**Eukaryotic translation initiation factor 3 subunit K (LOC100809546) in Glycine max**

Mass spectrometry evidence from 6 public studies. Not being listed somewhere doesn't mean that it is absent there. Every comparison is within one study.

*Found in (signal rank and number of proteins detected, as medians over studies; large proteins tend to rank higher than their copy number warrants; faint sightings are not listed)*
  radicle; rank 740 of 3100 (1 study)
  seed; rank 910 of 3500 (1 study)
  root; rank 1200 of 5500 (1 study)
  miso (microbial community with Glycine max); rank 740 of 1200 (1 study)
  alternative protein food; rank 1700 of 4300 (1 study)
  leaf; rank 2400 of 7200 (1 study)